# Peroxiredoxin 4 (prdx4), Xenopus tropicalis

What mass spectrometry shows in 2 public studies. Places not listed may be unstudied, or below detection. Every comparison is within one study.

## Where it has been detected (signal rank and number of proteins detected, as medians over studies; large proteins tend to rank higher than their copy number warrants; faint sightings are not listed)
- back skin	rank 210 of 2100 (1 study)
- toe tip	rank 440 of 2300 (1 study)
- toe tip with claw	rank 640 of 2100 (1 study)
- embryo	rank 690 of 1900 (1 study)

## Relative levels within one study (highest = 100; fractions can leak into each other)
- back skin 100, toe tip 30, toe tip with claw 21

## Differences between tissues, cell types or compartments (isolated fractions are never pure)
- clawless outer toe tips vs back skin — Xenopus tropicalis — 2.9x lower (n=3)
- clawed inner toe tips vs back skin — Xenopus tropicalis — 4.8x lower (n=3)